Proximity labelling around Frizzled-4 in mouse bEnd.3 brain endothelial cells

Frizzled-4 (FZD4) is a seven-pass membrane receptor that, together with its ligand Norrin or Wnt proteins, drives beta-catenin signalling needed to build and maintain blood vessels and the blood–brain barrier in the central nervous system. Here FZD4 was fused to the biotin ligase BioID and stably expressed in a mouse brain endothelial cell line, so that proteins coming close to the receptor were tagged with biotin and captured on streptavidin. Cells expressing GFP fused to BioID, which labels mostly soluble cytoplasmic and nuclear proteins, served as the background comparison.

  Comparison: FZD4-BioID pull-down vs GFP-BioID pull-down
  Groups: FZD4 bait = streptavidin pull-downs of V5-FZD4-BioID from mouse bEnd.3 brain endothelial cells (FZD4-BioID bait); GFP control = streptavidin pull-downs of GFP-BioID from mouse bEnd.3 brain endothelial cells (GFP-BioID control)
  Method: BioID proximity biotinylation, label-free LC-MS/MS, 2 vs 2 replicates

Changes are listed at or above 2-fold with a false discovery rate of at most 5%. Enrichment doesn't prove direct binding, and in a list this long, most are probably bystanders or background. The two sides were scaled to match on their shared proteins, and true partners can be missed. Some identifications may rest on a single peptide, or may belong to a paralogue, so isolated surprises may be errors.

Of 1633 proteins compared, 381 were enriched.

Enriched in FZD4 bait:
Gene,Accession,Fold change
Nectin2,P32507,170x
Vangl1,Q80Z96,130x
Notch1,Q01705,100x
Slc33a1,Q99J27,86x
Pgrmc2,Q80UU9,76x
Jag1,Q9QXX0,74x
Leng8,Q8CBY3,71x
Slc1a5,Q9ESU7,41x
Unc5b,Q8K1S3,39x
Gorasp2,Q99JX3,34x
Cdc42ep1,Q91W92,34x
Thbd,P15306,34x
Sema4c,Q64151,31x
Jam2,Q9JI59,28x
Vamp5,Q9Z2P8,27x
Vma12,Q5SYH2,27x
Adgrl2,A0A0G2JDE3,25x
Tgfbr2,Q62312,22x
Dvl1,P51141,22x
Cyb5a,G5E850,21x
Tmem51,Q99LG1,21x
Thsd1,A0A0R4J0U4,21x
Ptprm,Q68FM4,20x
Atp7a,Q64430,19x
Kirrel1,Q80W68,18x
Mcam,Q8R2Y2,18x
Gnai3,Q9DC51,16x
Vamp3,P63024,15x
Ano6,Q6P9J9,15x
Atp13a1,Q9EPE9,15x
Stab1,G3X973,14x
Slc3a2,P10852,14x
Cd34,Q64314,14x
Hspd1,P63038,13x
Pcdh1,Q8CFX3,13x
Zfpl1,E0CZD9,12x
Disp2,Q8CIP5,12x
Immt,Q8CAQ8,12x
Adcy4,Q91WF3,12x
Cemip2,Q5FWI3,11x
Psmc1,P62192,11x
Snap23,O09044,11x
Neo1,E9QK04,11x
Gimap5,Q8BWF2,11x
Esam,Q925F2,11x
Acbd3,Q8BMP6,11x
Ykt6,Q9CQW1,11x
Tfrc,Q62351,10x
C2cd2l,Q80X80,10x
Emd,O08579,10x
Slc12a4,Q9JIS8,10x
Atp2b1,G5E829,10x
Efr3a,A0A1D5RLL3,10x
Pecam1,B1ARB3,9.8x
Clcc1,A2AEM2,9.5x
Cyb5b,Q9CQX2,9.5x
Ctnnd1,E9Q8Z5,8.4x
Emc8,O70378,8.4x
Ghitm,Q91VC9,8.4x
Dlg1,H7BWY4,8.4x
Eif2ak3,E9QQ30,8.2x
Lamtor1,Q9CQ22,8x
Hmox2,O70252,7.7x
Plxnd1,Q3UH93,7.6x
Cr1l,A0A0A6YY75,7.5x
Ephb4,Q8C8K1,7.5x
Emcn,Q9R0H2,7.4x
Slc12a2,E9QM38,7.4x
Abca1,P41233,7.3x
Gja1,P23242,7.2x
Stam,P70297,7.2x
Slc39a10,Q6P5F6,7.1x
Tcirg1,Q9JHF5,7x
Dll4,Q9JI71,6.8x
Hgs,Q99LI8,6.6x
Enam,A0A0G2JEP7,6.5x
Tmpo,Q61029,6.5x
Cdh5,P55284,6.5x
Cisd2,Q9CQB5,6.3x
Itgb3,O54890,6.3x
Hpcal1,P62748,6.2x
Zfp324,A0A1B0GSA6,6.1x
Atp6v0a1,Q9Z1G4,5.9x
Lbr,Q3U9G9,5.8x
Palm,Q9Z0P4,5.7x
Scamp1,Q3TSA8,5.7x
Itgb1,P09055,5.6x
Tmem88,Q9D0N8,5.6x
Tie1,Q06806,5.5x
Tmx4,Q8C0L0,5.4x
Arhgef15,Q5FWH6,5.3x
Slc25a24,Q8BMD8,5.2x
Slc20a1,Q61609,5.2x
Vapb,Q9QY76,5.2x
Kdr,P35918,5.1x
Pdxdc1,A0A0R4J034,5x
Pdcd6ip,Q9WU78,5x
Tmx3,Q8BXZ1,4.9x
Kdsr,Q6GV12,4.9x
Ptpn1,P35821,4.9x
Epha2,Q03145,4.9x
Pdzd8,B9EJ80,4.8x
Nomo1,Q6GQT9,4.8x
Ecscr,Q3TZW0,4.8x
Caskin2,Q8VHK1,4.7x
Capn5,O08688,4.7x
Psmb2,Q9R1P3,4.7x
Vamp7,P70280,4.6x
Rab27a,Q9ERI2,4.6x
Got2,P05202,4.6x
Atp6v0c,P63082,4.5x
Preb,D3Z3S1,4.5x
Rab32,Q9CZE3,4.5x
Sar1b,Q9CQC9,4.5x
Stom,P54116,4.3x
Por,P37040,4.3x
Rrbp1,A2AVJ7,4.3x
Magt1,A2ADH1,4.3x
Flt4,P35917,4.3x
H2-D1,P01899,4.2x
Calcrl,Q9R1W5,4.2x
Ppfibp1,Q8C8U0,4.2x
Acvrl1,Q61288,4.2x
Acadvl,P50544,4.1x
Slc30a1,Q60738,4.1x
Ppp2r1a,Q76MZ3,4x
Mtdh,Q80WJ7,4x
Lamp2,P17047,3.9x
Pald1,A0A0R4J007,3.9x
Vamp8,A0A0R4J0R1,3.9x
Rab4b,Q91ZR1,3.9x
Uggt1,Q6P5E4,3.8x
Rpn2,Q9DBG6,3.8x
Gprc5a,Q8BHL4,3.8x
Srprb,P47758,3.7x
Apold1,E9Q0X2,3.7x
Tor1aip1,Q921T2,3.7x
Slc23a2,A2ANL1,3.7x
Pdia3,P27773,3.7x
Reep5,G3X8R0,3.7x
Tsg101,Q61187,3.6x
Gnaq,P21279,3.6x
Gnai2,P08752,3.5x
Mfap3,Q922T2,3.5x
Bcap31,Q61335,3.5x
Abl2,B2RQ57,3.4x
Pttg1ip,E0CXB5,3.4x
Stx5a,H3BJ02,3.4x
Rab6a,P35279,3.4x
Acsl5,Q8JZR0,3.3x
Fgd5,E9QKY4,3.3x
Golga7,Q91W53,3.3x
Ccnyl1,D3YUJ3,3.3x
Bcam,D3YTK7,3.3x
Plpp3,Q99JY8,3.3x
Cops2,P61202,3.3x
Psmd7,P26516,3.3x
Sar1a,Q99JZ4,3.2x
Dvl3,E9Q967,3.2x
Ano10,Q8BH79,3.2x
Cdh13,Q9WTR5,3.2x
Stx7,Q8BH40,3.2x
Ptprb,A0A1W2P7W3,3.2x
Ckap4,Q8BMK4,3.1x
Rap2c,Q8BU31,3.1x
Rab18,A0A3Q4EI12,3.1x
Vti1b,Q91XH6,3.1x
Slc14a1,Q8VHL0,3.1x
Tm9sf2,P58021,3x
Vma21,Q78T54,3x
F11r,O88792,3x
Stt3b,A0A0R4J0D3,3x
Wwox,Q91WL8,3x
Tnfsf13b,Q9WU72,3x
Arf6,P62331,3x
Sacm1l,Q9EP69,3x
Bmpr2,O35607,3x
Plscr1,Q9JJ00,3x
Cd47,A0A2R8VI30,2.9x
Nos3,P70313,2.9x
Stx12,Q9ER00,2.9x
Rap1gds1,E9Q912,2.9x
Lman2,Q9DBH5,2.9x
Atp1a1,Q8VDN2,2.9x
Vapa,Q9WV55,2.9x
Atl3,Q91YH5,2.9x
Arl8b,Q9CQW2,2.9x
Lmna,D3YUF7,2.9x
Serinc1,Q9QZI8,2.9x
Gna11,P21278,2.9x
Rap1b,Q99JI6,2.9x
Tmem109,D3Z0I8,2.8x
Plp2,Q9R1Q7,2.8x
Soat1,Q61263,2.8x
Acp2,B7ZCF4,2.8x
Capns1,O88456,2.8x
Rab21,P35282,2.8x
Lrrc32,G3XA59,2.8x
Hspa9,P38647,2.8x
Lrpprc,Q6PB66,2.8x
Rhog,P84096,2.8x
Gng5,Q80SZ7,2.8x
Cs,Q9CZU6,2.8x
Syne3,Q4FZC9,2.8x
Pgm1,Q9D0F9,2.8x
Ermp1,Q3UVK0,2.8x
Srpra,Q9DBG7,2.7x
Gosr2,A2A9I0,2.7x
Acbd5,Q5XG73,2.7x
Nras,P08556,2.7x
Bst2,Q8R2Q8,2.7x
Icam2,P35330,2.7x
Sec22b,O08547,2.7x
Scfd1,Q8BRF7,2.7x
Wasf2,Q8BH43,2.7x
Akap12,Q9WTQ5,2.7x
Ccdc47,Q9D024,2.7x
Rab9,A2AFP4,2.7x
Trappc3,O55013,2.7x
Cers2,Q924Z4,2.6x
Vdac2,G3UX26,2.6x
Kpna2,P52293,2.6x
Tm9sf3,Q9ET30,2.6x
Lamp1,P11438,2.6x
Pak2,Q8CIN4,2.6x
Atp2a2,O55143,2.6x
Tmx1,F6V084,2.6x
Rab34,B1AQD4,2.6x
Tmem185a,Q3TYW3,2.6x
Tnfrsf10b,Q9QZM4,2.5x
Tmed2,F6V6T4,2.5x
Cav1,P49817,2.5x
Mmut,P16332,2.5x
Wdr26,E0CYH4,2.5x
Rps27a,P62983,2.5x
Cox4i1,P19783,2.5x
Yes1,Q04736,2.5x
Chmp7,Q8R1T1,2.5x
Eogt,Q8BYW9,2.5x
Rab7a,P51150,2.5x
Psmd13,Q9WVJ2,2.5x
Numb,Q05BE7,2.5x
Slc7a1,Q09143,2.4x
Tgoln2,Q62314,2.4x
Ogt,Q8CGY8,2.4x
Agpat3,Q9D517,2.4x
Akr1b1,P45376,2.4x
Ugt1a7,Q6ZQM8,2.4x
Ccdc88a,Q5SNZ0,2.4x
S1pr1,O08530,2.4x
Pgk1,P09411,2.4x
Cyp20a1,Q8BKE6,2.4x
Add3,Q9QYB5,2.4x
Dhcr7,A0A140LIT2,2.4x
Rab1b,Q9D1G1,2.4x
Cpne8,Q9DC53,2.4x
Mdh2,P08249,2.4x
Upp1,P52624,2.3x
Itga5,P11688,2.3x
Fscn1,Q61553,2.3x
Tspan31,Q9CQ88,2.3x
Rhoa,Q9QUI0,2.3x
Rab11b,P46638,2.3x
Tmem252,Q8C353,2.3x
Tmem59,Q9QY73,2.3x
Esyt1,Q3U7R1,2.3x
Mpv17,F8WHT5,2.3x
Parp1,Q921K2,2.3x
Slc38a2,Q8CFE6,2.3x
Lpar6,Q8BMC0,2.3x
Cyc1,A0A2R8VHK1,2.3x
Apbb2,Q3TIZ5,2.3x
Myadm,O35682,2.3x
Ifitm3,Q9CQW9,2.3x
Emc1,Z4YJW0,2.3x
Cd38,P56528,2.3x
Lcp1,Q61233,2.3x
Mindy1,Q76LS9,2.2x
Mif,P34884,2.2x
Rab5c,P35278,2.2x
Gm8909,E9Q0G4,2.2x
Rps19,Q9CZX8,2.2x
S100a6,P14069,2.2x
H13,A3KGR9,2.2x
Dvl2,Q60838,2.2x
Ddost,O54734,2.2x
Myct1,Q8R411,2.2x
Snap29,Q9ERB0,2.2x
Tspan6,Q99L96,2.2x
Tnfrsf23,Q9ER63,2.2x
Cers5,H3BJQ0,2.2x
Sigmar1,O55242,2.2x
Itga6,F6VSK8,2.2x
Gnas,P63094,2.2x
Rab14,Q91V41,2.2x
Sec61a1,P61620,2.2x
Cldn5,O54942,2.2x
Esyt2,Q3TZZ7,2.2x
Abcb1b,P06795,2.2x
Inf2,E9QLA5,2.2x
Snx2,Q9CWK8,2.1x
Tpi1,P17751,2.1x
Kmt2e,Q3UG20,2.1x
Ncln,Q8VCM8,2.1x
Rhoc,Q62159,2.1x
Aldh3a2,B1AV77,2.1x
Parvb,Q9ES46,2.1x
Psme2,P97372,2.1x
Pcca,Q91ZA3,2.1x
Atp5mk,Q78IK2,2.1x
Sec62,Q8BU14,2.1x
Itm2c,Q91VK4,2.1x
Canx,P35564,2.1x
Atp5f1e,P56382,2.1x
Cln3,Q61124,2.1x
Bsg,J3QP71,2.1x
Aldoa,A6ZI44,2.1x
Pcx,G5E8R3,2x
Peak1,Q69Z38,2x
Ap1b1,Q5SVG5,2x
Acp1,A0A1W2P7X3,2x
Tom1l2,Q5SRX1,2x
Rab1a,P62821,2x
Comt,O88587,2x

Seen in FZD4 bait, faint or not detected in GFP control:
Symbol,Protein id,Replicates detected
Fzd4,Q61088,2/2
Aqp1,Q02013,2/2
Cd68,P31996,2/2
Cachd1,Q6PDJ1,2/2
Vangl2,D3YY75,2/2
Tbc1d25,E9PWX7,2/2
Ubxn4,Q8VCH8,2/2
Hprt1,P00493,2/2
Cpd,O89001,2/2
Fkbp1a,P26883,2/2
Tmem87a,A2AQJ7,2/2
Sun2,E0CY39,2/2
Rab27b,Q99P58,2/2
Plcb1,Q9Z1B3,2/2
Cd44,A2APM3,2/2
Ugcg,O88693,2/2
Chrm3,Q9ERZ3,2/2
Antxr2,Q6DFX2,2/2
Rab5a,Q9CQD1,2/2
Layn,A4QPF5,2/2
Cd63,A0A1W2P8C6,2/2
Stx8,O88983,2/2
Gba,A0A0G2JDK2,2/2
Myl11,P97457,2/2
Tmem181a,Q3U3W2,2/2
Glg1,F8WHM5,2/2
Tspan9,A0A0J9YTS4,2/2
Stx18,D3YY98,2/2
Jam3,Q9D8B7,2/2
Abhd12,D6RFU2,2/2
Atp6ap2,Q9CYN9,2/2
Hsd3b7,D3Z3X2,2/2
Rhbdf2,Q80WQ6,2/2
Tpm1,E9Q456,2/2
Csnk2a2,O54833,2/2
Bet1l,A0A1B0GR53,2/2
Jak1,B1ASP2,2/2
Myl1,E9PWG4,2/2
Stard3,Q61542,2/2
Gpx4,O70325,2/2
Phb1,P67778,2/2
Slc12a7,Q9WVL3,2/2
Tsta3,A0A2R8VHD0,2/2
Ptpra,A0A2R8VHH6,2/2
Plaur,P35456,2/2
Tspan18,Q80WR1,2/2
Clca2,Q8BG22,2/2
Ufc1,Q9CR09,2/2
Ptpmt1,Q66GT5,2/2
Ccny,Q8BGU5,2/2
Ca3,P16015,2/2
Rab23,Q9D4I9,2/2
Arln,Q99M08,2/2
Glrx,Q9QUH0,2/2
Adam17,E9PXU2,2/2
Fam3c,G5E911,2/2
Ephb1,Q8CBF3,2/2

Proteins enriched with the FZD4 bait are dominated by membrane and secretory-pathway proteins, including the planar cell polarity components Vangl1, Vangl2 and the Frizzled partner Dvl1, the Notch receptor Notch1 and its ligand Jag1, and endothelial surface proteins such as Nectin-2, Jam2, Mcam and thrombomodulin. Nuclear and ribosomal proteins tend to be lower, as expected when a membrane bait is compared with a diffuse GFP control. Proximity labelling marks neighbours within a few nanometres, not necessarily direct binders, and some hits may reflect the bait's passage through the ER and Golgi.